== Proteome of whole brain from 8-month-old wild-type female mice (1 to 210 of 5054) ==

Whole brains were taken from 8-month-old wild-type female mice, which served as controls for the triple-transgenic 3xTg-AD model carrying mutant human APP and MAPT transgenes and a Psen1 M146V knock-in. Animals were killed by decapitation without anaesthesia, and brains were frozen without perfusion. Proteins came from the pellet left after polar metabolites and lipids had been extracted from the same homogenate with methanol/water and butanol/methanol.

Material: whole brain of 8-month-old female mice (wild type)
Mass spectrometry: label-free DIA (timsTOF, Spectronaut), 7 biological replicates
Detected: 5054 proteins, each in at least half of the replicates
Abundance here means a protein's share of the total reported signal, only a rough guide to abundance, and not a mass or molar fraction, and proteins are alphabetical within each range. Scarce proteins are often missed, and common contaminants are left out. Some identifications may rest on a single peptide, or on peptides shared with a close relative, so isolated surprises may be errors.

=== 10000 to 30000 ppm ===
{"gene name": "Actb", "protein": "Actin, cytoplasmic 1"}
{"gene name": "Atp1a2", "protein": "Sodium/potassium-transporting ATPase subunit alpha-2"}
{"gene name": "Atp5f1a", "protein": "ATP synthase F(1) complex subunit alpha, mitochondrial"}
{"gene name": "Sptan1", "protein": "Spectrin alpha chain, non-erythrocytic 1"}
{"gene name": "Tuba4a", "protein": "Tubulin alpha-4A chain"}
{"gene name": "Tubb4b", "protein": "Tubulin beta-4B chain"}

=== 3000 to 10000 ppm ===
{"gene": "Aco2", "name": "Aconitate hydratase, mitochondrial"}
{"gene": "Aldoa", "name": "Fructose-bisphosphate aldolase A"}
{"gene": "Atp1a1", "name": "Sodium/potassium-transporting ATPase subunit alpha-1"}
{"gene": "Atp1a3", "name": "Sodium/potassium-transporting ATPase subunit alpha-3"}
{"gene": "Atp1b1", "name": "Sodium/potassium-transporting ATPase subunit beta-1"}
{"gene": "Atp5f1b", "name": "ATP synthase F(1) complex catalytic subunit beta, mitochondrial"}
{"gene": "Atp6v1b2", "name": "V-type proton ATPase subunit B, brain isoform"}
{"gene": "Ckb", "name": "Creatine kinase B-type"}
{"gene": "Ckmt1", "name": "Creatine kinase U-type, mitochondrial"}
{"gene": "Cltc", "name": "Clathrin heavy chain 1"}
{"gene": "Cnp", "name": "2',3'-cyclic-nucleotide 3'-phosphodiesterase"}
{"gene": "Cs", "name": "Citrate synthase, mitochondrial"}
{"gene": "Dnm1", "name": "Dynamin GTPase"}
{"gene": "Dpysl2", "name": "Dihydropyrimidinase-related protein 2"}
{"gene": "Dync1h1", "name": "Cytoplasmic dynein 1 heavy chain 1"}
{"gene": "Eno1", "name": "Alpha-enolase"}
{"gene": "Eno2", "name": "Gamma-enolase"}
{"gene": "Gapdh", "name": "Glyceraldehyde-3-phosphate dehydrogenase"}
{"gene": "Gnao1", "name": "Guanine nucleotide-binding protein G(o) subunit alpha"}
{"gene": "Got1", "name": "Aspartate aminotransferase, cytoplasmic"}
{"gene": "Got2", "name": "Aspartate aminotransferase, mitochondrial"}
{"gene": "H2ac4/H2ac6/H2ac7/…", "name": "Histone H2A type 1-B"}
{"gene": "H4c1", "name": "Histone H4"}
{"gene": "Hk1", "name": "Hexokinase-1"}
{"gene": "Hsp90ab1", "name": "Heat shock protein HSP 90-beta"}
{"gene": "Hspa8", "name": "Heat shock cognate 71 kDa protein"}
{"gene": "Ina", "name": "Alpha-internexin"}
{"gene": "Ldhb", "name": "L-lactate dehydrogenase B chain"}
{"gene": "Map1a", "name": "Microtubule-associated protein 1A"}
{"gene": "Mbp", "name": "Myelin basic protein"}
{"gene": "Mdh1", "name": "Malate dehydrogenase, cytoplasmic"}
{"gene": "Mdh2", "name": "Malate dehydrogenase, mitochondrial"}
{"gene": "Nefl", "name": "Neurofilament light polypeptide"}
{"gene": "Nefm", "name": "Neurofilament medium polypeptide"}
{"gene": "Nsf", "name": "Vesicle-fusing ATPase"}
{"gene": "Pebp1", "name": "Phosphatidylethanolamine-binding protein 1"}
{"gene": "Pkm", "name": "Pyruvate kinase PKM"}
{"gene": "Plp1", "name": "Myelin proteolipid protein"}
{"gene": "Slc25a4", "name": "ADP/ATP translocase 1"}
{"gene": "Slc25a5", "name": "ADP/ATP translocase 2"}
{"gene": "Sptbn1", "name": "Spectrin beta chain, non-erythrocytic 1"}
{"gene": "Stxbp1", "name": "Syntaxin-binding protein 1"}
{"gene": "Tuba1c", "name": "Tubulin alpha-1C chain"}
{"gene": "Tubb3", "name": "Tubulin beta-3 chain"}
{"gene": "Ywhaz", "name": "14-3-3 protein zeta/delta"}

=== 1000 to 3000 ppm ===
{"gene": "Abat", "description": "4-aminobutyrate aminotransferase, mitochondrial"}
{"gene": "Acat1", "description": "Acetyl-CoA acetyltransferase, mitochondrial"}
{"gene": "Acot7", "description": "Cytosolic acyl coenzyme A thioester hydrolase"}
{"gene": "Actn4", "description": "Alpha-actinin-4"}
{"gene": "Aldoc", "description": "Fructose-bisphosphate aldolase C"}
{"gene": "Ank2", "description": "Ankyrin-2"}
{"gene": "Anxa5", "description": "Annexin A5"}
{"gene": "Anxa6", "description": "Annexin A6"}
{"gene": "Ap2a1", "description": "AP-2 complex subunit alpha-1"}
{"gene": "Ap2a2", "description": "AP-2 complex subunit alpha-2"}
{"gene": "Ap2b1", "description": "AP-2 complex subunit beta"}
{"gene": "Atp2b1", "description": "Plasma membrane calcium-transporting ATPase 1"}
{"gene": "Atp5pd", "description": "ATP synthase peripheral stalk subunit d, mitochondrial"}
{"gene": "Atp5po", "description": "ATP synthase peripheral stalk subunit OSCP, mitochondrial"}
{"gene": "Atp6v0a1", "description": "V-type proton ATPase subunit a"}
{"gene": "Atp6v0d1", "description": "V-type proton ATPase subunit d 1"}
{"gene": "Atp6v1a", "description": "V-type proton ATPase catalytic subunit A"}
{"gene": "Bcan", "description": "Brevican core protein"}
{"gene": "Ca2", "description": "Carbonic anhydrase 2"}
{"gene": "Calb2", "description": "Calretinin"}
{"gene": "Calm1/Calm2/Calm3", "description": "Calmodulin-1"}
{"gene": "Camk2a", "description": "Calcium/calmodulin-dependent protein kinase type II subunit alpha"}
{"gene": "Camk2b", "description": "Calcium/calmodulin-dependent protein kinase"}
{"gene": "Cand1", "description": "Cullin-associated NEDD8-dissociated protein 1"}
{"gene": "Cfl1", "description": "Cofilin-1"}
{"gene": "Cntn1", "description": "Contactin-1"}
{"gene": "Coq6", "description": "Ubiquinone biosynthesis monooxygenase COQ6, mitochondrial"}
{"gene": "Cox4i1", "description": "Cytochrome c oxidase subunit 4 isoform 1, mitochondrial"}
{"gene": "Cox5a", "description": "Cytochrome c oxidase subunit 5A, mitochondrial"}
{"gene": "Cox5b", "description": "Cytochrome c oxidase subunit 5B, mitochondrial"}
{"gene": "Crmp1", "description": "Dihydropyrimidinase-related protein 1"}
{"gene": "Cycs", "description": "Cytochrome c, somatic"}
{"gene": "Dlat", "description": "Dihydrolipoyllysine-residue acetyltransferase component of pyruvate dehydrogenase complex, mitochondrial"}
{"gene": "Dld", "description": "Dihydrolipoyl dehydrogenase, mitochondrial"}
{"gene": "Dnm1l", "description": "Dynamin-1-like protein"}
{"gene": "Eef1a1", "description": "Elongation factor 1-alpha 1"}
{"gene": "Eef2", "description": "Elongation factor 2"}
{"gene": "Epb41l3", "description": "Band 4.1-like protein 3"}
{"gene": "Fasn", "description": "Fatty acid synthase"}
{"gene": "Gdi1", "description": "Rab GDP dissociation inhibitor alpha"}
{"gene": "Gdi2", "description": "Rab GDP dissociation inhibitor beta"}
{"gene": "Gfap", "description": "Glial fibrillary acidic protein"}
{"gene": "Glo1", "description": "Lactoylglutathione lyase"}
{"gene": "Glud1", "description": "Glutamate dehydrogenase 1, mitochondrial"}
{"gene": "Glul", "description": "Glutamine synthetase"}
{"gene": "Gnb1", "description": "Guanine nucleotide-binding protein G(I)/G(S)/G(T) subunit beta-1"}
{"gene": "Gnb2", "description": "Guanine nucleotide-binding protein G(I)/G(S)/G(T) subunit beta-2"}
{"gene": "Gpi", "description": "Glucose-6-phosphate isomerase"}
{"gene": "Gpm6a", "description": "Neuronal membrane glycoprotein M6-a"}
{"gene": "Gstm1", "description": "Glutathione S-transferase Mu 1"}
{"gene": "H2bc7/H2bc3/H2bc12/…", "description": "Histone H2B type 1-F/J/L"}
{"gene": "Hbb-b2", "description": "Hemoglobin subunit beta-2"}
{"gene": "Hbb-bs", "description": "Beta-globin"}
{"gene": "Hnrnpa2b1", "description": "Heterogeneous nuclear ribonucleoproteins A2/B1"}
{"gene": "Hpca", "description": "Neuron-specific calcium-binding protein hippocalcin"}
{"gene": "Hsp90aa1", "description": "Heat shock protein HSP 90-alpha"}
{"gene": "Hspa9", "description": "Stress-70 protein, mitochondrial"}
{"gene": "Hspd1", "description": "60 kDa heat shock protein, mitochondrial"}
{"gene": "Hspe1", "description": "10 kDa heat shock protein, mitochondrial"}
{"gene": "Idh3a", "description": "Isocitrate dehydrogenase [NAD] subunit alpha, mitochondrial"}
{"gene": "Immt", "description": "MICOS complex subunit Mic60"}
{"gene": "Kif3c", "description": "Kinesin-like protein KIF3C"}
{"gene": "Ldha", "description": "L-lactate dehydrogenase A chain"}
{"gene": "Mag", "description": "Myelin-associated glycoprotein"}
{"gene": "Map1b", "description": "Microtubule-associated protein 1B"}
{"gene": "Map2", "description": "Microtubule-associated protein"}
{"gene": "Map6", "description": "Microtubule-associated protein 6"}
{"gene": "Mog", "description": "Myelin-oligodendrocyte glycoprotein"}
{"gene": "Mtco2", "description": "Cytochrome c oxidase subunit 2"}
{"gene": "Myh10", "description": "Myosin-10"}
{"gene": "Myo5a", "description": "Unconventional myosin-Va"}
{"gene": "Naa15", "description": "N-alpha-acetyltransferase 15, NatA auxiliary subunit"}
{"gene": "Ncam1", "description": "Neural cell adhesion molecule 1"}
{"gene": "Ncdn", "description": "Neurochondrin"}
{"gene": "Ndufs1", "description": "NADH-ubiquinone oxidoreductase 75 kDa subunit, mitochondrial"}
{"gene": "Nefh", "description": "Neurofilament heavy polypeptide"}
{"gene": "Nfasc", "description": "Neurofascin"}
{"gene": "Nme1", "description": "Nucleoside diphosphate kinase A"}
{"gene": "Npepps", "description": "Puromycin-sensitive aminopeptidase"}
{"gene": "Ogdh", "description": "2-oxoglutarate dehydrogenase complex component E1"}
{"gene": "Pacsin1", "description": "Protein kinase C and casein kinase substrate in neurons protein 1"}
{"gene": "Pdha1", "description": "Pyruvate dehydrogenase E1 component subunit alpha, somatic form, mitochondrial"}
{"gene": "Pdhb", "description": "Pyruvate dehydrogenase E1 component subunit beta, mitochondrial"}
{"gene": "Pdia3", "description": "Protein disulfide-isomerase A3"}
{"gene": "Pgam1", "description": "Phosphoglycerate mutase 1"}
{"gene": "Pgk1", "description": "Phosphoglycerate kinase 1"}
{"gene": "Plec", "description": "Plectin"}
{"gene": "Ppia", "description": "Peptidyl-prolyl cis-trans isomerase A"}
{"gene": "Ppp2r1a", "description": "Serine/threonine-protein phosphatase 2A 65 kDa regulatory subunit A alpha isoform"}
{"gene": "Ppp3ca", "description": "Protein phosphatase 3 catalytic subunit alpha"}
{"gene": "Ppp3cb", "description": "Serine/threonine-protein phosphatase 2B catalytic subunit beta isoform"}
{"gene": "Prdx1", "description": "Peroxiredoxin-1"}
{"gene": "Prdx2", "description": "Peroxiredoxin-2"}
{"gene": "Prdx3", "description": "Thioredoxin-dependent peroxide reductase, mitochondrial"}
{"gene": "Prdx5", "description": "Peroxiredoxin-5, mitochondrial"}
{"gene": "Prdx6", "description": "Peroxiredoxin-6"}
{"gene": "Pvalb", "description": "Parvalbumin alpha"}
{"gene": "Pygm", "description": "Glycogen phosphorylase, muscle form"}
{"gene": "Rps27a", "description": "Ubiquitin-ribosomal protein eS31 fusion protein"}
{"gene": "Septin7", "description": "Septin-7"}
{"gene": "Sh3gl2", "description": "Endophilin-A1"}
{"gene": "Sirt2", "description": "NAD-dependent protein deacetylase sirtuin-2"}
{"gene": "Slc1a2", "description": "Excitatory amino acid transporter 2"}
{"gene": "Slc25a12", "description": "Electrogenic aspartate/glutamate antiporter SLC25A12, mitochondrial"}
{"gene": "Slc25a3", "description": "Solute carrier family 25 member 3"}
{"gene": "Slc3a2", "description": "Amino acid transporter heavy chain SLC3A2"}
{"gene": "Sncb", "description": "Beta-synuclein"}
{"gene": "Sod2", "description": "Superoxide dismutase [Mn], mitochondrial"}
{"gene": "Sptbn2", "description": "Spectrin beta chain"}
{"gene": "Stx1b", "description": "Syntaxin-1B"}
{"gene": "Syn1", "description": "Synapsin-1"}
{"gene": "Syn2", "description": "Synapsin-2"}
{"gene": "Synj1", "description": "Synaptojanin-1"}
{"gene": "Syt1", "description": "Synaptotagmin-1"}
{"gene": "Syt2", "description": "Synaptotagmin-2"}
{"gene": "Tkt", "description": "Transketolase"}
{"gene": "Tnr", "description": "Tenascin-R"}
{"gene": "Tpi1", "description": "Triosephosphate isomerase"}
{"gene": "Tppp", "description": "Tubulin polymerization-promoting protein"}
{"gene": "Tuba3a", "description": "Tubulin alpha-3 chain"}
{"gene": "Tubb2a", "description": "Tubulin beta-2A chain"}
{"gene": "Tubb2b", "description": "Tubulin beta-2B chain"}
{"gene": "Tubb4a", "description": "Tubulin beta-4A chain"}
{"gene": "Tubb5", "description": "Tubulin beta-5 chain"}
{"gene": "Uba1", "description": "Ubiquitin-like modifier-activating enzyme 1"}
{"gene": "Uchl1", "description": "Ubiquitin carboxyl-terminal hydrolase isozyme L1"}
{"gene": "Uqcrc1", "description": "Cytochrome b-c1 complex subunit 1, mitochondrial"}
{"gene": "Uqcrc2", "description": "Cytochrome b-c1 complex subunit 2, mitochondrial"}
{"gene": "Vcp", "description": "Transitional endoplasmic reticulum ATPase"}
{"gene": "Vdac1", "description": "Voltage-dependent anion-selective channel protein 1"}
{"gene": "Vdac2", "description": "Non-selective voltage-gated ion channel VDAC2"}
{"gene": "Vsnl1", "description": "Visinin-like protein 1"}
{"gene": "Ywhae", "description": "14-3-3 protein epsilon"}
{"gene": "Ywhag", "description": "14-3-3 protein gamma"}

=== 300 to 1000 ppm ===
{"gene": "Actc1", "description": "Actin, alpha cardiac muscle 1"}
{"gene": "Amph", "description": "Amphiphysin"}
{"gene": "Atp5mf", "description": "ATP synthase F(0) complex subunit f, mitochondrial"}
{"gene": "Basp1", "description": "Brain acid soluble protein 1"}
{"gene": "Bsn", "description": "Protein bassoon"}
{"gene": "Cox6b1", "description": "Cytochrome c oxidase subunit 6B1"}
{"gene": "Hnrnpk", "description": "Heterogeneous nuclear ribonucleoprotein K"}
{"gene": "Hpcal4", "description": "Hippocalcin-like protein 4"}
{"gene": "Hspa12a", "description": "Heat shock 70 kDa protein 12A"}
{"gene": "Hspa4", "description": "Heat shock 70 kDa protein 4"}
{"gene": "Hspa4l", "description": "Heat shock 70 kDa protein 4L"}
{"gene": "Hspa5", "description": "Endoplasmic reticulum chaperone BiP"}
{"gene": "Itpr1", "description": "Inositol 1,4,5-trisphosphate-gated calcium channel ITPR1"}
{"gene": "Ndrg2", "description": "Protein NDRG2"}
{"gene": "Ndufa4", "description": "Cytochrome c oxidase subunit NDUFA4"}
{"gene": "Ndufv1", "description": "NADH dehydrogenase [ubiquinone] flavoprotein 1, mitochondrial"}
{"gene": "Pcx", "description": "Pyruvate carboxylase"}
{"gene": "Pfkm", "description": "ATP-dependent 6-phosphofructokinase, muscle type"}
{"gene": "Pygb", "description": "Glycogen phosphorylase, brain form"}
{"gene": "Rab11b", "description": "Ras-related protein Rab-11B"}
{"gene": "Snap25", "description": "Synaptosomal-associated protein 25"}
{"gene": "Snca", "description": "Alpha-synuclein"}
{"gene": "Stip1", "description": "Stress-induced-phosphoprotein 1"}
{"gene": "Tagln3", "description": "Transgelin-3"}
{"gene": "Uqcrfs1", "description": "Cytochrome b-c1 complex subunit Rieske, mitochondrial"}

Tubulins, Na+/K+-ATPase alpha subunits, spectrins, neurofilaments and myelin components (Mbp, Cnp, Plp1) rank near the top, alongside glycolytic and mitochondrial energy enzymes, as expected for brain.